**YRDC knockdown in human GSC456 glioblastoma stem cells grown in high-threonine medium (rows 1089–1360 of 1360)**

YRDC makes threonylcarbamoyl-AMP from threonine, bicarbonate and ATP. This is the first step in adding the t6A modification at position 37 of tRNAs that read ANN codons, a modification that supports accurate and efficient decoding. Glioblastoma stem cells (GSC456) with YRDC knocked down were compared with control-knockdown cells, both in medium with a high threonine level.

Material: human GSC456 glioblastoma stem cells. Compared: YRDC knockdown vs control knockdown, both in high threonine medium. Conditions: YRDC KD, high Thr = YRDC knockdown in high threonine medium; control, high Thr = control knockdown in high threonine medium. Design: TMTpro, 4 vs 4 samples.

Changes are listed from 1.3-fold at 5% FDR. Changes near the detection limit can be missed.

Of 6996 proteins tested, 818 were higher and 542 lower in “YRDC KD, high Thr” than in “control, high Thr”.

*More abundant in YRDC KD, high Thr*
Gene name,Description,Factor,Consistent replicates
LSM1,U6 snRNA-associated Sm-like protein LSm1,1.4-fold,4/4
BBS1,BBSome complex member BBS1,1.4-fold,4/4
RETREG1,Reticulophagy regulator 1,1.4-fold,4/4
PURA,Transcriptional activator protein Pur-alpha,1.4-fold,4/4
CRYAB,Alpha-crystallin B chain,1.4-fold,4/4
CHCHD5,Coiled-coil-helix-coiled-coil-helix domain-containing protein 5,1.4-fold,4/4
SEC61A1,"cDNA FLJ59739, highly similar to Protein transport protein Sec61 subunit alpha isoform 1",1.4-fold,4/4
OGDHL,"2-oxoglutarate dehydrogenase-like, mitochondrial",1.4-fold,4/4
RECQL,ATP-dependent DNA helicase Q1,1.4-fold,4/4
MTURN,Maturin,1.4-fold,4/4
TK2,"Thymidine kinase 2, mitochondrial",1.4-fold,4/4
KTN1,Kinectin,1.4-fold,4/4
RNASET2,Ribonuclease T2,1.4-fold,4/4
TOMM5,Mitochondrial import receptor subunit TOM5 homolog,1.4-fold,4/4
JUN,Transcription factor Jun,1.4-fold,4/4
MTCL1,Microtubule cross-linking factor 1,1.4-fold,4/4
SCN4B,Sodium channel regulatory subunit beta-4,1.4-fold,4/4
LCP1,Plastin-2,1.4-fold,4/4
SEMA6A,Semaphorin-6A,1.4-fold,4/4
PAM,Peptidyl-glycine alpha-amidating monooxygenase,1.4-fold,4/4
NDUFS1,"NADH-ubiquinone oxidoreductase 75 kDa subunit, mitochondrial",1.4-fold,4/4
WFS1,Wolframin,1.4-fold,4/4
ACADVL,"Very long-chain specific acyl-CoA dehydrogenase, mitochondrial",1.4-fold,4/4
GLUD1,"Glutamate dehydrogenase 1, mitochondrial",1.4-fold,4/4
TUSC3,Tumor suppressor candidate 3,1.4-fold,4/4
SAMD4B,Protein Smaug homolog 2,1.4-fold,4/4
UQCR10,Cytochrome b-c1 complex subunit 9,1.4-fold,4/4
TNIK,TRAF2 and NCK-interacting protein kinase,1.4-fold,4/4
SSH1,Protein phosphatase Slingshot homolog 1,1.4-fold,4/4
NDUFV1,"NADH dehydrogenase [ubiquinone] flavoprotein 1, mitochondrial",1.4-fold,4/4
TMEM65,Transmembrane protein 65,1.4-fold,4/4
AGO1,Protein argonaute-1,1.4-fold,4/4
GNPDA2,Glucosamine-6-phosphate deaminase 2,1.4-fold,4/4
CEP170B,Centrosomal protein of 170 kDa protein B,1.4-fold,4/4
FKBP9,Peptidyl-prolyl cis-trans isomerase FKBP9,1.4-fold,4/4
GGPS1,Geranylgeranyl pyrophosphate synthase,1.4-fold,4/4
SLC25A46,Mitochondrial outer membrane protein SLC25A46,1.4-fold,4/4
DPP7,Dipeptidyl peptidase 2,1.4-fold,4/4
ETFRF1,Electron transfer flavoprotein regulatory factor 1,1.4-fold,4/4
SLC25A1,"Tricarboxylate transport protein, mitochondrial",1.4-fold,4/4
AADAT,"Kynurenine/alpha-aminoadipate aminotransferase, mitochondrial",1.4-fold,4/4
MINDY2,Ubiquitin carboxyl-terminal hydrolase MINDY-2,1.4-fold,4/4
ACP2,Lysosomal acid phosphatase,1.4-fold,4/4
GNAQ,Guanine nucleotide-binding protein G(q) subunit alpha,1.4-fold,4/4
ENO2,Gamma-enolase,1.4-fold,4/4
MGAT1,"Alpha-1,3-mannosyl-glycoprotein 2-beta-N-acetylglucosaminyltransferase",1.4-fold,4/4
TMTC3,Protein O-mannosyl-transferase TMTC3,1.4-fold,4/4
MYO6,Unconventional myosin-VI,1.4-fold,4/4
COQ7,"5-demethoxyubiquinone hydroxylase, mitochondrial",1.4-fold,4/4
SORT1,Sortilin,1.4-fold,4/4
ARVCF,Armadillo repeat protein deleted in velo-cardio-facial syndrome,1.4-fold,4/4
RND3,Rho-related GTP-binding protein RhoE,1.4-fold,4/4
PET117,"Protein PET117 homolog, mitochondrial",1.4-fold,4/4
PRKCSH,Glucosidase 2 subunit beta,1.4-fold,4/4
SUB1,Activated RNA polymerase II transcriptional coactivator p15,1.4-fold,4/4
STX12,Syntaxin-12,1.4-fold,4/4
GLG1,Golgi apparatus protein 1,1.4-fold,4/4
VDAC1,Non-selective voltage-gated ion channel VDAC1,1.4-fold,4/4
GNB3,Guanine nucleotide-binding protein G(I)/G(S)/G(T) subunit beta-3,1.4-fold,4/4
TPPP,Tubulin polymerization-promoting protein,1.4-fold,4/4
BBC3,"Bcl-2-binding component 3, isoforms 1/2",1.4-fold,4/4
CPNE4,Copine-4,1.4-fold,4/4
CRABP1,Cellular retinoic acid-binding protein 1,1.4-fold,4/4
LMAN2,Vesicular integral-membrane protein VIP36,1.4-fold,4/4
ITPKB,Inositol-trisphosphate 3-kinase B,1.4-fold,4/4
GNB1,Guanine nucleotide-binding protein G(I)/G(S)/G(T) subunit beta-1,1.4-fold,4/4
RRP36,Ribosomal RNA processing protein 36 homolog,1.4-fold,4/4
ARHGAP18,Rho GTPase-activating protein 18,1.4-fold,4/4
S100A6,Protein S100-A6,1.4-fold,4/4
IGF2BP3,Insulin-like growth factor 2 mRNA-binding protein 3,1.4-fold,4/4
MAN1A1,"Mannosyl-oligosaccharide 1,2-alpha-mannosidase IA",1.4-fold,4/4
PRAF2,PRA1 family protein 2,1.4-fold,4/4
ARSB,Arylsulfatase B,1.4-fold,4/4
CPT1A,"Carnitine O-palmitoyltransferase 1, liver isoform",1.4-fold,4/4
STRIP2,Striatin-interacting protein 2,1.4-fold,4/4
PHPT1,14 kDa phosphohistidine phosphatase,1.4-fold,4/4
CDKN1B,Cyclin-dependent kinase inhibitor 1B,1.4-fold,4/4
EHD2,EH domain-containing protein 2,1.4-fold,4/4
TAGLN2,Transgelin-2,1.4-fold,4/4
IAH1,Isoamyl acetate-hydrolyzing esterase 1 homolog,1.4-fold,4/4
PLD1,Phospholipase D1,1.4-fold,4/4
CLN3,Battenin,1.4-fold,4/4
GLCE,D-glucuronyl C5-epimerase,1.4-fold,4/4
DLG1,Disks large homolog 1,1.4-fold,4/4
NADK2,"NAD kinase 2, mitochondrial",1.4-fold,4/4
GK,Glycerol kinase,1.4-fold,4/4
HS2ST1,Heparan sulfate 2-O-sulfotransferase 1,1.4-fold,4/4
NIBAN1,Protein Niban 1,1.4-fold,4/4
POFUT2,GDP-fucose protein O-fucosyltransferase 2,1.4-fold,4/4
SLC22A18,Solute carrier family 22 member 18,1.4-fold,4/4
ATP2C1,Calcium-transporting ATPase type 2C member 1,1.4-fold,4/4
DCK,Deoxycytidine kinase,1.4-fold,4/4
CYB5R3,NADH-cytochrome b5 reductase 3,1.4-fold,4/4
METAP2,Methionine aminopeptidase 2,1.4-fold,4/4
SLC17A5,Sialin,1.4-fold,4/4
CST3,Cystatin-C,1.4-fold,4/4
RMDN3,Regulator of microtubule dynamics protein 3,1.4-fold,4/4
UQCRC2,"Cytochrome b-c1 complex subunit 2, mitochondrial",1.4-fold,4/4
DUOX1,Dual oxidase 1,1.4-fold,4/4
CFAP418,Cilia- and flagella-associated protein 418,1.4-fold,4/4
CELSR1,Cadherin EGF LAG seven-pass G-type receptor 1,1.4-fold,4/4
NDUFB10,NADH dehydrogenase [ubiquinone] 1 beta subcomplex subunit 10,1.4-fold,4/4
CYC1,"Cytochrome c1, heme protein, mitochondrial",1.4-fold,4/4
HEBP1,Heme-binding protein 1,1.4-fold,4/4
PKIG,cAMP-dependent protein kinase inhibitor gamma,1.4-fold,4/4
MOCS2,Molybdopterin synthase catalytic subunit,1.4-fold,4/4
PRKAR2A,cAMP-dependent protein kinase type II-alpha regulatory subunit,1.4-fold,4/4
PIP4K2C,Phosphatidylinositol 5-phosphate 4-kinase type-2 gamma,1.4-fold,4/4
IQGAP2,Ras GTPase-activating-like protein IQGAP2,1.4-fold,4/4
TMEM43,Transmembrane protein 43,1.4-fold,4/4
SNX21,Sorting nexin-21,1.4-fold,4/4
TMLHE,"Trimethyllysine dioxygenase, mitochondrial",1.4-fold,4/4
IRF9,Interferon regulatory factor 9,1.4-fold,4/4
BBS7,BBSome complex member BBS7,1.4-fold,4/4
MTX2,Metaxin-2,1.4-fold,4/4
SEMA7A,Semaphorin-7A,1.4-fold,4/4
KDELR3,ER lumen protein-retaining receptor 3,1.4-fold,4/4
NDUFB1,NADH dehydrogenase [ubiquinone] 1 beta subcomplex subunit 1,1.4-fold,4/4
COBLL1,Cordon-bleu protein-like 1,1.4-fold,4/4
GNG4,Guanine nucleotide-binding protein G(I)/G(S)/G(O) subunit gamma-4,1.4-fold,4/4
MYO18A,Unconventional myosin-XVIIIa,1.4-fold,4/4
ARMCX3,Armadillo repeat-containing X-linked protein 3,1.4-fold,4/4
AHCYL2,Adenosylhomocysteinase 3,1.4-fold,4/4
TXNRD2,"Thioredoxin reductase 2, mitochondrial",1.4-fold,4/4
SYN2,Synapsin-2,1.4-fold,4/4
POMT1,Protein O-mannosyl-transferase 1,1.4-fold,4/4
TSC22D1,TSC22 domain family protein 1,1.4-fold,4/4
CSPG4,Chondroitin sulfate proteoglycan 4,1.4-fold,4/4
PTP4A2,Protein tyrosine phosphatase type IVA 2,1.4-fold,4/4
CDS2,Phosphatidate cytidylyltransferase 2,1.4-fold,4/4
SPATS2L,SPATS2-like protein,1.4-fold,4/4
NCSTN,Nicastrin,1.4-fold,4/4
PRKCA,Protein kinase C alpha type,1.4-fold,4/4
B3GLCT,"Beta-1,3-glucosyltransferase",1.4-fold,4/4
ACTN4,Alpha-actinin-4,1.4-fold,4/4
FUT8,"Alpha-(1,6)-fucosyltransferase",1.4-fold,4/4
SLC25A11,Mitochondrial 2-oxoglutarate/malate carrier protein,1.3-fold,4/4
EMC4,ER membrane protein complex subunit 4,1.3-fold,4/4
MTSS1,Protein MTSS 1,1.3-fold,4/4
SH3BGRL,Adapter SH3BGRL,1.3-fold,4/4
NOP56,Nucleolar protein 56,1.3-fold,4/4
NQO1,NAD(P)H dehydrogenase [quinone] 1,1.3-fold,4/4
SNCG,Gamma-synuclein,1.3-fold,4/4
PALM,Paralemmin-1,1.3-fold,4/4
USP30,Ubiquitin carboxyl-terminal hydrolase 30,1.3-fold,4/4
GLTP,Glycolipid transfer protein,1.3-fold,4/4
SPRYD4,SPRY domain-containing protein 4,1.3-fold,4/4
HPS4,BLOC-3 complex member HPS4,1.3-fold,4/4
DNAJB11,DnaJ homolog subfamily B member 11,1.3-fold,4/4
ARHGAP1,Rho GTPase-activating protein 1,1.3-fold,4/4
LGALS9,Galectin-9,1.3-fold,4/4
LPIN2,Phosphatidate phosphatase LPIN2,1.3-fold,4/4
DECR1,"2,4-dienoyl-CoA reductase [(3E)-enoyl-CoA-producing], mitochondrial",1.3-fold,4/4
TMEM222,Transmembrane protein 222,1.3-fold,4/4
OSBPL6,Oxysterol-binding protein-related protein 6,1.3-fold,4/4
AK1,Adenylate kinase isoenzyme 1,1.3-fold,4/4
PPP1CB,Serine/threonine-protein phosphatase PP1-beta catalytic subunit,1.3-fold,4/4
NLRX1,NLR family member X1,1.3-fold,4/4
TAP2,Antigen peptide transporter 2,1.3-fold,4/4
SCRN1,Secernin-1,1.3-fold,4/4
ADCY6,Adenylate cyclase type 6,1.3-fold,4/4
PPP2R5A,Serine/threonine-protein phosphatase 2A 56 kDa regulatory subunit alpha isoform,1.3-fold,4/4
MICAL1,[F-actin]-monooxygenase MICAL1,1.3-fold,4/4
S100B,Protein S100-B,1.3-fold,4/4
DTX3L,E3 ubiquitin-protein ligase DTX3L,1.3-fold,4/4
ADAM19,Disintegrin and metalloproteinase domain-containing protein 19,1.3-fold,4/4
CNN2,Calponin,1.3-fold,4/4
ACAA1,"3-ketoacyl-CoA thiolase, peroxisomal",1.3-fold,4/4
ZFYVE1,Zinc finger FYVE domain-containing protein 1,1.3-fold,4/4
SLC12A4,Solute carrier family 12 member 4,1.3-fold,4/4
SLC25A3,Solute carrier family 25 member 3,1.3-fold,4/4
PCTP,"Phosphatidylcholine transfer protein, isoform CRA_b",1.3-fold,4/4
BAZ1B,Tyrosine-protein kinase BAZ1B,1.3-fold,4/4
NPTN,Neuroplastin,1.3-fold,4/4
PI4K2A,Phosphatidylinositol 4-kinase type 2-alpha,1.3-fold,4/4
PXYLP1,2-phosphoxylose phosphatase 1,1.3-fold,4/4
ABHD12,Lysophosphatidylserine lipase ABHD12,1.3-fold,4/4
ZNF428,Zinc finger protein 428,1.3-fold,4/4
KLHL4,Kelch-like protein 4,1.3-fold,4/4
FAHD1,"Oxaloacetate tautomerase FAHD1, mitochondrial",1.3-fold,4/4
RBM38,RNA-binding protein 38,1.3-fold,4/4
STAT1,Signal transducer and activator of transcription 1-alpha/beta,1.3-fold,4/4
AGPAT5,1-acyl-sn-glycerol-3-phosphate acyltransferase epsilon,1.3-fold,4/4
PCNT,Pericentrin,1.3-fold,4/4
MAP7D2,MAP7 domain-containing protein 2,1.3-fold,4/4
KAT2B,Histone acetyltransferase KAT2B,1.3-fold,4/4
PGM1,Phosphoglucomutase-1,1.3-fold,4/4
MYLK,"Myosin light chain kinase, smooth muscle",1.3-fold,4/4
EPDR1,Mammalian ependymin-related protein 1,1.3-fold,4/4
SSRP1,FACT complex subunit SSRP1,1.3-fold,4/4
SUPT16H,FACT complex subunit SPT16,1.3-fold,4/4
NDUFV3,"NADH dehydrogenase [ubiquinone] flavoprotein 3, mitochondrial",1.3-fold,4/4
SPECC1L,Cytospin-A,1.3-fold,4/4
PDLIM7,PDZ and LIM domain protein 7,1.3-fold,4/4
IL1RAP,Interleukin-1 receptor accessory protein,1.3-fold,4/4
FAM169A,Soluble lamin-associated protein of 75 kDa,1.3-fold,4/4
DPYSL2,Dihydropyrimidinase-related protein 2,1.3-fold,4/4
C18orf32,UPF0729 protein C18orf32,1.3-fold,4/4
TIMM9,Mitochondrial import inner membrane translocase subunit Tim9,1.3-fold,4/4
MFN1,Mitofusin-1,1.3-fold,4/4
TMEM231,Transmembrane protein 231,1.3-fold,4/4
RTN4,Reticulon-4,1.3-fold,4/4
SDF4,45 kDa calcium-binding protein,1.3-fold,4/4
LY96,Lymphocyte antigen 96,1.3-fold,4/4
REEP5,Receptor expression-enhancing protein 5,1.3-fold,4/4
SLC25A25,Mitochondrial adenyl nucleotide antiporter SLC25A25,1.3-fold,4/4
GSTK1,Glutathione S-transferase kappa 1,1.3-fold,4/4
H4C1,Histone H4,1.3-fold,4/4
PCYT1A,Choline-phosphate cytidylyltransferase A,1.3-fold,4/4
CDH2,Cadherin-2,1.3-fold,4/4
PXN,Paxillin,1.3-fold,4/4
NRCAM,Neuronal cell adhesion molecule,1.3-fold,4/4
ENC1,Ectoderm-neural cortex protein 1,1.3-fold,4/4
SERINC1,Serine incorporator 1,1.3-fold,4/4
LIMS1,LIM and senescent cell antigen-like-containing domain protein 1,1.3-fold,4/4
SLC25A24,Mitochondrial adenyl nucleotide antiporter SLC25A24,1.3-fold,4/4
SEC24D,Protein transport protein Sec24D,1.3-fold,4/4
OCIAD1,OCIA domain-containing protein 1,1.3-fold,4/4
RRBP1,Ribosome-binding protein 1,1.3-fold,4/4
WDR37,WD repeat-containing protein 37,1.3-fold,4/4
NDUFA2,NADH dehydrogenase [ubiquinone] 1 alpha subcomplex subunit 2,1.3-fold,4/4
STX16,Syntaxin-16,1.3-fold,4/4
PLD3,5'-3' exonuclease PLD3,1.3-fold,4/4
SCAMP4,Secretory carrier-associated membrane protein 4,1.3-fold,4/4
CAMK1,Calcium/calmodulin-dependent protein kinase type 1,1.3-fold,4/4
ENTPD4,Ectonucleoside triphosphate diphosphohydrolase 4,1.3-fold,4/4
DHRS13,Dehydrogenase/reductase SDR family member 13,1.3-fold,4/4
GSTM4,Glutathione S-transferase Mu 4,1.3-fold,4/4
AIDA,"Axin interactor, dorsalization-associated protein",1.3-fold,4/4
HADHB,"Trifunctional enzyme subunit beta, mitochondrial",1.3-fold,4/4
ATP1B3,Sodium/potassium-transporting ATPase subunit beta-3,1.3-fold,4/4
NDUFA8,NADH dehydrogenase [ubiquinone] 1 alpha subcomplex subunit 8,1.3-fold,4/4
SELENOK,Selenoprotein K,1.3-fold,4/4
NDUFA13,NADH dehydrogenase [ubiquinone] 1 alpha subcomplex subunit 13,1.3-fold,4/4
CAST,Calpastatin,1.3-fold,4/4
TMEM205,Transmembrane protein 205,1.3-fold,4/4
LIPA,Lysosomal acid lipase/cholesteryl ester hydrolase,1.3-fold,4/4
HIBADH,"3-hydroxyisobutyrate dehydrogenase, mitochondrial",1.3-fold,4/4
ITM2C,Integral membrane protein 2C,1.3-fold,4/4
RMDN1,Regulator of microtubule dynamics protein 1,1.3-fold,4/4
CA12,Carbonic anhydrase 12,1.3-fold,4/4
EMC10,ER membrane protein complex subunit 10,1.3-fold,4/4
CAPN2,Calpain-2 catalytic subunit,1.3-fold,4/4
PACSIN2,Protein kinase C and casein kinase substrate in neurons protein 2,1.3-fold,4/4
RHOC,Rho-related GTP-binding protein RhoC,1.3-fold,4/4
ATAD1,Outer mitochondrial transmembrane helix translocase,1.3-fold,4/4
TANC2,Protein TANC2,1.3-fold,4/4
MT-ATP8,ATP synthase F(0) complex subunit 8,1.3-fold,4/4
GNG12,Guanine nucleotide-binding protein G(I)/G(S)/G(O) subunit gamma-12,1.3-fold,4/4
CPT2,"Carnitine O-palmitoyltransferase 2, mitochondrial",1.3-fold,4/4
TOM1L2,TOM1-like protein 2,1.3-fold,4/4
ASAP3,"Arf-GAP with SH3 domain, ANK repeat and PH domain-containing protein 3",1.3-fold,4/4
RBPMS,"HCG2043421, isoform CRA_c",1.3-fold,4/4
ERLEC1,Endoplasmic reticulum lectin 1,1.3-fold,4/4
MSRB2,"Methionine-R-sulfoxide reductase B2, mitochondrial",1.3-fold,4/4
ACADS,"Short-chain specific acyl-CoA dehydrogenase, mitochondrial",1.3-fold,4/4
IBA57,"Iron-sulfur cluster assembly factor IBA57, mitochondrial",1.3-fold,4/4
MINK1,Misshapen-like kinase 1,1.3-fold,4/4
USP12,Ubiquitin carboxyl-terminal hydrolase 12,1.3-fold,4/4
SAMM50,Sorting and assembly machinery component 50 homolog,1.3-fold,4/4
DNAJC3,DnaJ homolog subfamily C member 3,1.3-fold,4/4
PCYOX1,Prenylcysteine oxidase 1,1.3-fold,4/4
ATL3,Atlastin-3,1.3-fold,4/4
PTGR1,Prostaglandin reductase 1,1.3-fold,4/4
RELL1,RELT-like protein 1,1.3-fold,4/4
GPX7,Glutathione peroxidase 7,1.3-fold,4/4
SLIT1,Slit homolog 1 protein,1.3-fold,4/4
H7C1Q1,Cytosolic arginine sensor for mTORC1 subunit 1,1.3-fold,4/4
PLCD3,"1-phosphatidylinositol 4,5-bisphosphate phosphodiesterase delta-3",1.3-fold,4/4
RETSAT,"All-trans-retinol 13,14-reductase",1.3-fold,4/4
PSTPIP2,Proline-serine-threonine phosphatase-interacting protein 2,1.3-fold,4/4
NLGN1,Neuroligin-1,1.3-fold,4/4